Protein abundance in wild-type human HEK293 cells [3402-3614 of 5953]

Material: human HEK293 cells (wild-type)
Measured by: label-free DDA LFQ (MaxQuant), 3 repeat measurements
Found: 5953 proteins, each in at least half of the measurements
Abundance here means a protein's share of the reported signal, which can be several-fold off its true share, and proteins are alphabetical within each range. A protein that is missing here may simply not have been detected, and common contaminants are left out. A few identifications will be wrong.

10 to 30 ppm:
Symbol	Description
AAMDC	Mth938 domain-containing protein
AAR2	Protein AAR2 homolog
ABCB1	ATP-dependent translocase ABCB1
ABRAXAS2	BRISC complex subunit Abraxas 2
ADGRL2	Adhesion G protein-coupled receptor L2
AKAP17A	A-kinase anchor protein 17A
AMPD2	AMP deaminase 2
ANKRD28	Serine/threonine-protein phosphatase 6 regulatory ankyrin repeat subunit A
ANXA3	Annexin A3
AP3M1	AP-3 complex subunit mu-1
ARHGEF7	Rho guanine nucleotide exchange factor 7
ATL3	Atlastin-3
ATP6V1D	V-type proton ATPase subunit D
AURKA	Aurora kinase A
AXIN1	Axin-1
BCKDK	Branched-chain alpha-ketoacid dehydrogenase kinase
BICD2	Protein bicaudal D homolog 2
BIRC6	Dual E2 ubiquitin-conjugating enzyme/E3 ubiquitin-protein ligase BIRC6
BMI1	Polycomb complex protein BMI-1
BRD1	Bromodomain-containing protein 1
C15orf40	UPF0235 protein C15orf40
CAMLG	Guided entry of tail-anchored proteins factor CAMLG
CCDC22	Coiled-coil domain-containing protein 22
CCDC59	Thyroid transcription factor 1-associated protein 26
CD109	CD109 antigen
CDC123	Translation initiation factor eIF2 assembly protein
CDC34	Ubiquitin-conjugating enzyme E2 R1
CEP55	Centrosomal protein of 55 kDa
CGN	Cingulin
CHID1	Chitinase domain-containing protein 1
CIP2A	Protein CIP2A
CNNM3	Metal transporter CNNM3
COA1	Cytochrome c oxidase assembly factor 1 homolog
COPS7A	COP9 signalosome complex subunit 7a
COX18	Cytochrome c oxidase assembly protein COX18, mitochondrial
CRELD2	Protein disulfide isomerase CRELD2
CSNK1G3	Casein kinase I isoform gamma-3
CTDSPL2	CTD small phosphatase-like protein 2
CTSZ	Cathepsin Z
CUL5	Cullin-5
CWC22	Pre-mRNA-splicing factor CWC22 homolog
DDX28	Probable ATP-dependent RNA helicase DDX28
DHRS4	Dehydrogenase/reductase SDR family member 4
DHX29	ATP-dependent RNA helicase DHX29
DHX33	ATP-dependent RNA helicase DHX33
DHX57	Putative ATP-dependent RNA helicase DHX57
DMAP1	DNA methyltransferase 1-associated protein 1
DPY19L3	Protein C-mannosyl-transferase DPY19L3
ELK1	ETS domain-containing protein Elk-1
EMSY	BRCA2-interacting transcriptional repressor EMSY
ERCC2	General transcription and DNA repair factor IIH helicase subunit XPD
ERVK3-1	Endogenous retrovirus group K3 member 1
EXD2	Exonuclease 3'-5' domain-containing protein 2
EXOC4	Exocyst complex component 4
EXOC8	Exocyst complex component 8
EZH2	Histone-lysine N-methyltransferase EZH2
FAH	Fumarylacetoacetase
FAM210A	Protein FAM210A
FDX2	Ferredoxin-2, mitochondrial
FHOD1	FH1/FH2 domain-containing protein 1
FIGNL1	Fidgetin-like protein 1
FKBP14	Peptidyl-prolyl cis-trans isomerase FKBP14
FLYWCH1	FLYWCH-type zinc finger-containing protein 1
FOXK2	Forkhead box protein K2
FUCA1	Tissue alpha-L-fucosidase
GATC	Glutamyl-tRNA(Gln) amidotransferase subunit C, mitochondrial
GCLC	Glutamate--cysteine ligase catalytic subunit
GDPD1	Lysophospholipase D GDPD1
GFM2	Ribosome-releasing factor 2, mitochondrial
GGA2	ADP-ribosylation factor-binding protein GGA2
GGPS1	Geranylgeranyl pyrophosphate synthase
GID8	Glucose-induced degradation protein 8 homolog
GLE1	mRNA export factor GLE1
GLMN	Glomulin
GMDS	GDP-mannose 4,6 dehydratase
GON7	EKC/KEOPS complex subunit GON7
GPAA1	GPI-anchor transamidase component GPAA1
GYS1	Glycogen [starch] synthase, muscle
HECTD4	Probable E3 ubiquitin-protein ligase HECTD4
HIP1	Huntingtin-interacting protein 1
HIP1R	Huntingtin-interacting protein 1-related protein
HOOK1	Protein Hook homolog 1
HSCB	Iron-sulfur cluster co-chaperone protein HscB
IGDCC4	Immunoglobulin superfamily DCC subclass member 4
ILK	Scaffold protein ILK
ITPRIP	Inositol 1,4,5-trisphosphate receptor-interacting protein
KIF2C	Kinesin-like protein KIF2C
LAGE3	EKC/KEOPS complex subunit LAGE3
LAMTOR4	Ragulator complex protein LAMTOR4
LENG8	Leukocyte receptor cluster member 8
LGALSL	Galectin-related protein
LIN7A	Protein lin-7 homolog A
LMAN2L	VIP36-like protein
LNPEP	Leucyl-cystinyl aminopeptidase
LRP1	Prolow-density lipoprotein receptor-related protein 1
LTN1	E3 ubiquitin-protein ligase listerin
MAP1S	Microtubule-associated protein 1S
MAPKAPK5	MAP kinase-activated protein kinase 5
MAX	Protein max
MEAF6	Chromatin modification-related protein MEAF6
MEAK7	MTOR-associated protein MEAK7
MED15	Mediator of RNA polymerase II transcription subunit 15
MED29	Mediator of RNA polymerase II transcription subunit 29
MEMO1	Protein MEMO1
MICU1	Calcium uptake protein 1, mitochondrial
MICU2	Calcium uptake protein 2, mitochondrial
MORF4L2	Mortality factor 4-like protein 2
MPP1	55 kDa erythrocyte membrane protein
MRPL21	Large ribosomal subunit protein bL21m
MRPL22	Large ribosomal subunit protein uL22m
MRPL33	Large ribosomal subunit protein bL33m
MRPS11	Small ribosomal subunit protein uS11m
MSTO1	Protein misato homolog 1
MT-CYB	Cytochrome b
MT1X/MT2A/MT1G	Metallothionein-1X
MTA3	Metastasis-associated protein MTA3
MTFP1	Mitochondrial fission process protein 1
MTHFS	5-formyltetrahydrofolate cyclo-ligase
MYH14	Myosin-14
NAPRT	Nicotinate phosphoribosyltransferase
NDUFB6	NADH dehydrogenase [ubiquinone] 1 beta subcomplex subunit 6
NECAP1	Adaptin ear-binding coat-associated protein 1
NECAP2	Adaptin ear-binding coat-associated protein 2
NELFCD	Negative elongation factor C/D
NFXL1	NF-X1-type zinc finger protein NFXL1
NIBAN2	Protein Niban 2
NOP9	Nucleolar protein 9
NRBP1	Nuclear receptor-binding protein
NUDT4	Diphosphoinositol polyphosphate phosphohydrolase 2
OCRL	Inositol polyphosphate 5-phosphatase OCRL
ORMDL3	ORM1-like protein 3
OTUD6B	Deubiquitinase OTUD6B
P3H3	Prolyl 3-hydroxylase 3
PHKG2	Phosphorylase b kinase gamma catalytic chain, liver/testis isoform
PLAA	Phospholipase A-2-activating protein
PLCG1	1-phosphatidylinositol 4,5-bisphosphate phosphodiesterase gamma-1
POMK	Protein O-mannose kinase
PPP6C	Serine/threonine-protein phosphatase 6 catalytic subunit
PPT2	Lysosomal thioesterase PPT2
PRMT3	Protein arginine N-methyltransferase 3
PTBP3	Polypyrimidine tract-binding protein 3
RAB32	Ras-related protein Rab-32
RAB36	Ras-related protein Rab-36
RASA2	Ras GTPase-activating protein 2
RBBP5	Retinoblastoma-binding protein 5
RBIS	Ribosomal biogenesis factor
RBMX2	RNA-binding motif protein, X-linked 2
RDH10	Retinol dehydrogenase 10
RIDA	2-iminobutanoate/2-iminopropanoate deaminase
RNF20	E3 ubiquitin-protein ligase BRE1A
RNF213	E3 ubiquitin-protein ligase RNF213
RNF214	RING finger protein 214
RPP30	Ribonuclease P protein subunit p30
RUFY1	RUN and FYVE domain-containing protein 1
SCLY	Selenocysteine lyase
SEPTIN6	Septin-6
SH3BGRL2	SH3 domain-binding glutamic acid-rich-like protein 2
SH3BP1	SH3 domain-binding protein 1
SIRT5	NAD-dependent protein deacylase sirtuin-5, mitochondrial
SIX4	Homeobox protein SIX4
SKP2	S-phase kinase-associated protein 2
SLC17A5	Sialin
SLC4A1AP	Kanadaptin
SLC6A15	Sodium-dependent neutral amino acid transporter B(0)AT2
SLIT2	Slit homolog 2 protein
SMAP2	Stromal membrane-associated protein 2
SMC6	Structural maintenance of chromosomes protein 6
SMPDL3B	Acid sphingomyelinase-like phosphodiesterase 3b
SNAPIN	SNARE-associated protein Snapin
SNRNP27	U4/U6.U5 small nuclear ribonucleoprotein 27 kDa protein
SP3	Transcription factor Sp3
SPNS1	Protein spinster homolog 1
SPR	Sepiapterin reductase
SRA1	Steroid receptor RNA activator 1
STAU2	Double-stranded RNA-binding protein Staufen homolog 2
STX3	Syntaxin-3
TAOK1	Serine/threonine-protein kinase TAO1
TASOR2	Protein TASOR 2
TBC1D4	TBC1 domain family member 4
TELO2	Telomere length regulation protein TEL2 homolog
TK1	Thymidine kinase, cytosolic
TMBIM6	Bax inhibitor 1
TMEM230	Transmembrane protein 230
TMUB1	Transmembrane and ubiquitin-like domain-containing protein 1
TNRC18	Trinucleotide repeat-containing gene 18 protein
TOM1	Target of Myb1 membrane trafficking protein
TRABD	TraB domain-containing protein
TRAFD1	TRAF-type zinc finger domain-containing protein 1
TRIM24	Transcription intermediary factor 1-alpha
TRIM27	Zinc finger protein RFP
TRIP6	Thyroid receptor-interacting protein 6
TRNT1	CCA tRNA nucleotidyltransferase 1, mitochondrial
TRPM4	Transient receptor potential cation channel subfamily M member 4
TSPO	Translocator protein
UBE2J1	Ubiquitin-conjugating enzyme E2 J1
UBE2R2	Ubiquitin-conjugating enzyme E2 R2
UBXN6	UBX domain-containing protein 6
UGDH	UDP-glucose 6-dehydrogenase
UNG	Uracil-DNA glycosylase
UQCC4	Ubiquinol-cytochrome c reductase complex assembly factor 4
URB2	Unhealthy ribosome biogenesis protein 2 homolog
USP11	Ubiquitin carboxyl-terminal hydrolase 11
USP15	Ubiquitin carboxyl-terminal hydrolase 15
UXT	Protein UXT
VMA21	Vacuolar ATPase assembly integral membrane protein VMA21
VPS45	Vacuolar protein sorting-associated protein 45
WDR26	WD repeat-containing protein 26
WDR55	WD repeat-containing protein 55
ZFPL1	Zinc finger protein-like 1
ZMAT2	Zinc finger matrin-type protein 2
ZNF146	Zinc finger protein OZF
ZNF346	Zinc finger protein 346
ZNF622	Cytoplasmic 60S subunit biogenesis factor ZNF622